# PE P-16:0_20:0

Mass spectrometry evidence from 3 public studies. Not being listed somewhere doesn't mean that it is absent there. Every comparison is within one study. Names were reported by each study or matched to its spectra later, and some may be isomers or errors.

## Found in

  brain (Mus musculus)	2 studies
  bone marrow-derived macrophages (Mus musculus)	1 study
  liver (Mus musculus)	1 study